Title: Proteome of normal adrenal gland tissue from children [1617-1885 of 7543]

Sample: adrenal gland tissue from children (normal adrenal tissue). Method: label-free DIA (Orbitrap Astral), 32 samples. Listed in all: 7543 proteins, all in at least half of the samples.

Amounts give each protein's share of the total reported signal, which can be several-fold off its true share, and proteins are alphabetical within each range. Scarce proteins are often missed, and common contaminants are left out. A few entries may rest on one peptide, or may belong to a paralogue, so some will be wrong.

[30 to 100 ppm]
* ABCB10 (ATP-binding cassette sub-family B member 10, mitochondrial) [Q9NRK6]
* ABCB7 (Iron-sulfur clusters transporter ABCB7, mitochondrial) [O75027]
* ACOT7 (Cytosolic acyl coenzyme A thioester hydrolase) [O00154]
* ACTR1B (Beta-centractin) [P42025]
* ADH5 (Alcohol dehydrogenase class-3) [P11766]
* ADSS2 (Adenylosuccinate synthetase isozyme 2) [P30520]
* AGO2 (Protein argonaute-2) [Q9UKV8]
* ALDH5A1 (Succinate-semialdehyde dehydrogenase, mitochondrial) [P51649]
* ALDOC (Fructose-bisphosphate aldolase C) [P09972]
* ALOX5AP (Arachidonate 5-lipoxygenase-activating protein) [P20292]
* AMDHD2 (N-acetylglucosamine-6-phosphate deacetylase) [Q9Y303]
* AP1G1 (AP-1 complex subunit gamma-1) [O43747]
* APOC1 (Apolipoprotein C-I) [P02654]
* APOL1 (Apolipoprotein L1) [O14791]
* APOM (Apolipoprotein M) [O95445]
* APPL1 (DCC-interacting protein 13-alpha) [Q9UKG1]
* ARFIP1 (Arfaptin-1) [P53367]
* ARHGAP17 (Rho GTPase-activating protein 17) [Q68EM7]
* ARL8A (ADP-ribosylation factor-like protein 8A) [Q96BM9]
* ARRB1 (Beta-arrestin-1) [P49407]
* ARSB (Arylsulfatase B) [P15848]
* ASPN (Asporin) [Q9BXN1]
* ATP6V1E1 (V-type proton ATPase subunit E 1) [P36543]
* BAX (Apoptosis regulator BAX) [Q07812]
* BCAS2 (Pre-mRNA-splicing factor SPF27) [O75934]
* BTD (Biotinidase) [P43251]
* C2CD2 (C2 domain-containing protein 2) [Q9Y426]
* CAD (Multifunctional protein CAD) [P27708]
* CAMK2D (Calcium/calmodulin-dependent protein kinase type II subunit delta) [Q13557]
* CARS2 (Probable cysteine--tRNA ligase, mitochondrial) [Q9HA77]
* CAST (Calpastatin) [P20810]
* CBR3 (Carbonyl reductase [NADPH] 3) [O75828]
* CBR4 (3-oxoacyl-[acyl-carrier-protein] reductase) [Q8N4T8]
* CCDC22 (Coiled-coil domain-containing protein 22) [O60826]
* CCDC50 (Coiled-coil domain-containing protein 50) [Q8IVM0]
* CDC5L (Cell division cycle 5-like protein) [Q99459]
* CEPT1 (Choline/ethanolaminephosphotransferase 1) [Q9Y6K0]
* CERT1 (Ceramide transfer protein) [Q9Y5P4]
* CES2 (Cocaine esterase) [O00748]
* CLNS1A (Methylosome subunit pICln) [P54105]
* CLPP (ATP-dependent Clp protease proteolytic subunit, mitochondrial) [Q16740]
* CMPK1 (UMP-CMP kinase) [P30085]
* COLGALT1 (Procollagen galactosyltransferase 1) [Q8NBJ5]
* COPS4 (COP9 signalosome complex subunit 4) [Q9BT78]
* CSNK1A1 (Casein kinase I isoform alpha) [P48729]
* CSPG4 (Chondroitin sulfate proteoglycan 4) [Q6UVK1]
* CST3 (Cystatin-C) [P01034]
* CTBP2 (C-terminal-binding protein 2) [P56545]
* CTNNB1 (Catenin beta-1) [P35222]
* CYP11B2 (Cytochrome P450 11B2, mitochondrial) [P19099]
* DACH1 (Dachshund homolog 1) [Q9UI36]
* DBT (Lipoamide acyltransferase component of branched-chain alpha-keto acid dehydrogenase complex, mitochondrial) [P11182]
* DEPTOR (DEP domain-containing mTOR-interacting protein) [Q8TB45]
* DERL2 (Derlin-2) [Q9GZP9]
* DGLUCY (D-glutamate cyclase, mitochondrial) [Q7Z3D6]
* DNAJB1 (DnaJ homolog subfamily B member 1) [P25685]
* DNM3 (Dynamin-3) [Q9UQ16]
* DPP4 (Dipeptidyl peptidase 4) [P27487]
* DTD1 (D-aminoacyl-tRNA deacylase 1) [Q8TEA8]
* ECHDC1 (Ethylmalonyl-CoA decarboxylase) [Q9NTX5]
* ECI2 (Enoyl-CoA delta isomerase 2) [O75521]
* EDC4 (Enhancer of mRNA-decapping protein 4) [Q6P2E9]
* EFTUD2 (116 kDa U5 small nuclear ribonucleoprotein component) [Q15029]
* EIF1B/EIF1 (Eukaryotic translation initiation factor 1b) [O60739]
* EIF2B5 (Translation initiation factor eIF2B subunit epsilon) [Q13144]
* ELP3 (Elongator complex protein 3) [Q9H9T3]
* EML3 (Echinoderm microtubule-associated protein-like 3) [Q32P44]
* ENDOD1 (Endonuclease domain-containing 1 protein) [O94919]
* ENOPH1 (Enolase-phosphatase E1) [Q9UHY7]
* EPB42 (Protein 4.2) [P16452]
* EPS15 (Epidermal growth factor receptor substrate 15) [P42566]
* EPS15L1 (Epidermal growth factor receptor substrate 15-like 1) [Q9UBC2]
* ERG28 (Ergosterol biosynthetic protein 28 homolog) [Q9UKR5]
* FAF2 (FAS-associated factor 2) [Q96CS3]
* FAM120A (Constitutive coactivator of PPAR-gamma-like protein 1) [Q9NZB2]
* FARSA (Phenylalanine--tRNA ligase alpha subunit) [Q9Y285]
* FLII (Protein flightless-1 homolog) [Q13045]
* FLNC (Filamin-C) [Q14315]
* FNTA (Protein farnesyltransferase/geranylgeranyltransferase type-1 subunit alpha) [P49354]
* GATD3 (Glutamine amidotransferase-like class 1 domain-containing protein 3, mitochondrial) [P0DPI2]
* GCA (Grancalcin) [P28676]
* GFM1 (Elongation factor G, mitochondrial) [Q96RP9]
* GHITM (Growth hormone-inducible transmembrane protein) [Q9H3K2]
* GIPC2 (PDZ domain-containing protein GIPC2) [Q8TF65]
* GLA (Alpha-galactosidase A) [P06280]
* GLS (Glutaminase kidney isoform, mitochondrial) [O94925]
* GMPPB (Mannose-1-phosphate guanylyltransferase catalytic subunit beta) [Q9Y5P6]
* GNAI1 (Guanine nucleotide-binding protein G(i) subunit alpha-1) [P63096]
* GNL1 (Guanine nucleotide-binding protein-like 1) [P36915]
* GOLM1 (Golgi membrane protein 1) [Q8NBJ4]
* GPC1 (Glypican-1) [P35052]
* GPR89A/GPR89B (Golgi pH regulator A) [B7ZAQ6]
* GSS (Glutathione synthetase) [P48637]
* H2BC26 (Histone H2B type 3-B) [Q8N257]
* HAAO (3-hydroxyanthranilate 3,4-dioxygenase) [P46952]
* HARS2 (Histidine--tRNA ligase, mitochondrial) [P49590]
* HLA-DRA (HLA class II histocompatibility antigen, DR alpha chain) [P01903]
* HLTF (Helicase-like transcription factor) [Q14527]
* HMGCS1 (Hydroxymethylglutaryl-CoA synthase, cytoplasmic) [Q01581]
* HNRNPUL1 (Heterogeneous nuclear ribonucleoprotein U-like protein 1) [Q9BUJ2]
* HPRT1 (Hypoxanthine-guanine phosphoribosyltransferase) [P00492]
* HSD17B11 (Estradiol 17-beta-dehydrogenase 11) [Q8NBQ5]
* HTRA2 (Serine protease HTRA2, mitochondrial) [O43464]
* HUWE1 (E3 ubiquitin-protein ligase HUWE1) [Q7Z6Z7]
* IDH3B (Isocitrate dehydrogenase [NAD] subunit beta, mitochondrial) [O43837]
* IGHV3-49 (Immunoglobulin heavy variable 3-49) [A0A0A0MS15]
* IGHV5-51 (Immunoglobulin heavy variable 5-51) [A0A0C4DH38]
* IGLV1-47 (Immunoglobulin lambda variable 1-47) [P01700]
* IGLV3-25 (Immunoglobulin lambda variable 3-25) [P01717]
* IPO5 (Importin-5) [O00410]
* IPO7 (Importin-7) [O95373]
* ISLR (Immunoglobulin superfamily containing leucine-rich repeat protein) [O14498]
* ITGA2 (Integrin alpha-2) [P17301]
* ITGA2B (Integrin alpha-IIb) [P08514]
* ITGA8 (Integrin alpha-8) [P53708]
* ITPR1 (Inositol 1,4,5-trisphosphate-gated calcium channel ITPR1) [Q14643]
* JPT2 (Jupiter microtubule associated homolog 2) [Q9H910]
* KIF13B (Kinesin-like protein KIF13B) [Q9NQT8]
* KTN1 (Kinectin) [Q86UP2]
* LAMTOR4 (Ragulator complex protein LAMTOR4) [Q0VGL1]
* LARP1 (La-related protein 1) [Q6PKG0]
* LCLAT1 (Lysocardiolipin acyltransferase 1) [Q6UWP7]
* LIMA1 (LIM domain and actin-binding protein 1) [Q9UHB6]
* LIN7C (Protein lin-7 homolog C) [Q9NUP9]
* LMAN2L (VIP36-like protein) [Q9H0V9]
* LTF (Lactotransferrin) [P02788]
* MAGED2 (Melanoma-associated antigen D2) [Q9UNF1]
* MAN2A1 (Alpha-mannosidase 2) [Q16706]
* MAPK1 (Mitogen-activated protein kinase 1) [P28482]
* MBOAT7 (Membrane-bound acylglycerophosphatidylinositol O-acyltransferase MBOAT7) [Q96N66]
* MCEE (Methylmalonyl-CoA epimerase, mitochondrial) [Q96PE7]
* ME2 (NAD-dependent malic enzyme, mitochondrial) [P23368]
* MECP2 (Methyl-CpG-binding protein 2) [P51608]
* MFF (Mitochondrial fission factor) [Q9GZY8]
* MFSD10 (Major facilitator superfamily domain-containing protein 10) [Q14728]
* MGST1 (Microsomal glutathione S-transferase 1) [P10620]
* MICAL1 ([F-actin]-monooxygenase MICAL1) [Q8TDZ2]
* MINK1 (Misshapen-like kinase 1) [Q8N4C8]
* MOV10 (Helicase MOV-10) [Q9HCE1]
* MOXD1 (DBH-like monooxygenase protein 1) [Q6UVY6]
* MPP1 (55 kDa erythrocyte membrane protein) [Q00013]
* MPST (3-mercaptopyruvate sulfurtransferase) [P25325]
* MRC1 (Macrophage mannose receptor 1) [P22897]
* MRC2 (C-type mannose receptor 2) [Q9UBG0]
* MRPL19 (Large ribosomal subunit protein bL19m) [P49406]
* MTAP (S-methyl-5'-thioadenosine phosphorylase) [Q13126]
* MTMR11 (Myotubularin-related protein 11) [A4FU01]
* MTX2 (Metaxin-2) [O75431]
* MYO18A (Unconventional myosin-XVIIIa) [Q92614]
* NAA15 (N-alpha-acetyltransferase 15, NatA auxiliary subunit) [Q9BXJ9]
* NAAA (N-acylethanolamine-hydrolyzing acid amidase) [Q02083]
* NAE1 (NEDD8-activating enzyme E1 regulatory subunit) [Q13564]
* NCKAP1 (Nck-associated protein 1) [Q9Y2A7]
* NDUFB8 (NADH dehydrogenase [ubiquinone] 1 beta subcomplex subunit 8, mitochondrial) [O95169]
* NEDD4L (E3 ubiquitin-protein ligase NEDD4-like) [Q96PU5]
* NEK9 (Serine/threonine-protein kinase Nek9) [Q8TD19]
* NEU1 (Sialidase-1) [Q99519]
* NIPSNAP1 (Protein NipSnap homolog 1) [Q9BPW8]
* NRAS (GTPase NRas) [P01111]
* NUP155 (Nuclear pore complex protein Nup155) [O75694]
* NUP205 (Nuclear pore complex protein Nup205) [Q92621]
* NUP98 (Nuclear pore complex protein Nup98-Nup96) [P52948]
* OSGEP (tRNA N6-adenosine threonylcarbamoyltransferase) [Q9NPF4]
* OXCT1 (Succinyl-CoA:3-ketoacid coenzyme A transferase 1, mitochondrial) [P55809]
* PACS1 (Phosphofurin acidic cluster sorting protein 1) [Q6VY07]
* PALMD (Palmdelphin) [Q9NP74]
* PCBD2 (Pterin-4-alpha-carbinolamine dehydratase 2) [Q9H0N5]
* PDGFRB (Platelet-derived growth factor receptor beta) [P09619]
* PEA15 (Astrocytic phosphoprotein PEA-15) [Q15121]
* PFDN1 (Prefoldin subunit 1) [O60925]
* PGAM5 (Serine/threonine-protein phosphatase PGAM5, mitochondrial) [Q96HS1]
* PHLDB1 (Pleckstrin homology-like domain family B member 1) [Q86UU1]
* PICALM (Phosphatidylinositol-binding clathrin assembly protein) [Q13492]
* PIGW (Glucosaminyl-phosphatidylinositol-acyltransferase PIGW) [Q7Z7B1]
* PITPNB (Phosphatidylinositol transfer protein beta isoform) [P48739]
* PLAA (Phospholipase A-2-activating protein) [Q9Y263]
* PLOD3 (Multifunctional procollagen lysine hydroxylase and glycosyltransferase LH3) [O60568]
* PNN (Pinin) [Q9H307]
* PNPLA6 (Patatin-like phospholipase domain-containing protein 6) [Q8IY17]
* PPCS (Phosphopantothenate--cysteine ligase) [Q9HAB8]
* PPP1CA (Serine/threonine-protein phosphatase PP1-alpha catalytic subunit) [P62136]
* PPP1R12A (Protein phosphatase 1 regulatory subunit 12A) [O14974]
* PPP2R5D (Serine/threonine-protein phosphatase 2A 56 kDa regulatory subunit delta isoform) [Q14738]
* PRCP (Lysosomal Pro-X carboxypeptidase) [P42785]
* PRPF19 (Pre-mRNA-processing factor 19) [Q9UMS4]
* PSMB4 (Proteasome subunit beta type-4) [P28070]
* PSMB7 (Proteasome subunit beta type-7) [Q99436]
* PSMD9 (26S proteasome non-ATPase regulatory subunit 9) [O00233]
* PTGES2 (Prostaglandin E synthase 2) [Q9H7Z7]
* PTK2 (Focal adhesion kinase 1) [Q05397]
* PTPN1 (Tyrosine-protein phosphatase non-receptor type 1) [P18031]
* PTPRE (Receptor-type tyrosine-protein phosphatase epsilon) [P23469]
* PUF60 (Poly(U)-binding-splicing factor PUF60) [Q9UHX1]
* PYCARD (Apoptosis-associated speck-like protein containing a CARD) [Q9ULZ3]
* RAB3GAP2 (Rab3 GTPase-activating protein non-catalytic subunit) [Q9H2M9]
* RAB8B (Ras-related protein Rab-8B) [Q92930]
* RABEP2 (Rab GTPase-binding effector protein 2) [Q9H5N1]
* RABL6 (Rab-like protein 6) [Q3YEC7]
* RAD50 (DNA repair protein RAD50) [Q92878]
* RBM10 (RNA-binding protein 10) [P98175]
* RBM25 (RNA-binding protein 25) [P49756]
* RCN3 (Reticulocalbin-3) [Q96D15]
* RHOT2 (Mitochondrial Rho GTPase 2) [Q8IXI1]
* RPS20 (Small ribosomal subunit protein uS10) [P60866]
* SAFB2 (Scaffold attachment factor B2) [Q14151]
* SAR1B (Small COPII coat GTPase SAR1B) [Q9Y6B6]
* SCFD1 (Sec1 family domain-containing protein 1) [Q8WVM8]
* SCP2 (Sterol carrier protein 2) [P22307]
* SCRIB (Protein scribble homolog) [Q14160]
* SEC13 (Protein SEC13 homolog) [P55735]
* SEC23A (Protein transport protein Sec23A) [Q15436]
* SEC24A (Protein transport protein Sec24A) [O95486]
* SEC24B (Protein transport protein Sec24B) [O95487]
* SEPTIN10 (Septin-10) [Q9P0V9]
* SEPTIN8 (Septin-8) [Q92599]
* SERPINA5 (Plasma serine protease inhibitor) [P05154]
* SERPIND1 (Heparin cofactor 2) [P05546]
* SF3B1 (Splicing factor 3B subunit 1) [O75533]
* SF3B4 (Splicing factor 3B subunit 4) [Q15427]
* SLC30A9 (Proton-coupled zinc antiporter SLC30A9, mitochondrial) [Q6PML9]
* SLC33A1 (Acetyl-coenzyme A transporter 1) [O00400]
* SMARCB1 (SWI/SNF-related matrix-associated actin-dependent regulator of chromatin subfamily B member 1) [Q12824]
* SMC3 (Structural maintenance of chromosomes protein 3) [Q9UQE7]
* SNRNP40 (U5 small nuclear ribonucleoprotein 40 kDa protein) [Q96DI7]
* SNX6 (Sorting nexin-6) [Q9UNH7]
* SNX9 (Sorting nexin-9) [Q9Y5X1]
* SPAG9 (C-Jun-amino-terminal kinase-interacting protein 4) [O60271]
* SPART (Spartin) [Q8N0X7]
* SPON1 (Spondin-1) [Q9HCB6]
* SPRYD4 (SPRY domain-containing protein 4) [Q8WW59]
* SPTLC1 (Serine palmitoyltransferase 1) [O15269]
* SQOR (Sulfide:quinone oxidoreductase, mitochondrial) [Q9Y6N5]
* SRP68 (Signal recognition particle subunit SRP68) [Q9UHB9]
* SRSF2 (Serine/arginine-rich splicing factor 2) [Q01130]
* SRSF5 (Serine/arginine-rich splicing factor 5) [Q13243]
* SSR3 (Translocon-associated protein subunit gamma) [Q9UNL2]
* STMN1 (Stathmin) [P16949]
* STX8 (Syntaxin-8) [Q9UNK0]
* SUCLA2 (Succinate--CoA ligase [ADP-forming] subunit beta, mitochondrial) [Q9P2R7]
* SUMF2 (Inactive C-alpha-formylglycine-generating enzyme 2) [Q8NBJ7]
* SUN1 (SUN domain-containing protein 1) [O94901]
* SUPT16H (FACT complex subunit SPT16) [Q9Y5B9]
* SYNGR2 (Synaptogyrin-2) [O43760]
* SYNPO (Synaptopodin) [Q8N3V7]
* TAX1BP3 (Tax1-binding protein 3) [O14907]
* TBC1D17 (TBC1 domain family member 17) [Q9HA65]
* TBCD (Tubulin-specific chaperone D) [Q9BTW9]
* TCERG1 (Transcription elongation regulator 1) [O14776]
* TECR (Very-long-chain enoyl-CoA reductase) [Q9NZ01]
* TK2 (Thymidine kinase 2, mitochondrial) [O00142]
* TMED4 (Transmembrane emp24 domain-containing protein 4) [Q7Z7H5]
* TOMM20 (Mitochondrial import receptor subunit TOM20 homolog) [Q15388]
* TOR1A (Torsin-1A) [O14656]
* TPMT (Thiopurine S-methyltransferase) [P51580]
* TPP2 (Tripeptidyl-peptidase 2) [P29144]
* TRA2B (Transformer-2 protein homolog beta) [P62995]
* TRIM25 (E3 ubiquitin/ISG15 ligase TRIM25) [Q14258]
* UBA3 (NEDD8-activating enzyme E1 catalytic subunit) [Q8TBC4]
* UBE2I (SUMO-conjugating enzyme UBC9) [P63279]
* UQCRQ (Cytochrome b-c1 complex subunit 8) [O14949]
* USP24 (Ubiquitin carboxyl-terminal hydrolase 24) [Q9UPU5]
* USP9X (Ubiquitin carboxyl-terminal hydrolase 9X) [Q93008]
* VMA21 (Vacuolar ATPase assembly integral membrane protein VMA21) [Q3ZAQ7]
* VPS18 (Vacuolar protein sorting-associated protein 18 homolog) [Q9P253]
* VPS25 (Vacuolar protein-sorting-associated protein 25) [Q9BRG1]
* WDR77 (Methylosome protein WDR77) [Q9BQA1]
* WIPF1 (WAS/WASL-interacting protein family member 1) [O43516]
* XPO7 (Exportin-7) [Q9UIA9]
* ZFYVE19 (Abscission/NoCut checkpoint regulator) [Q96K21]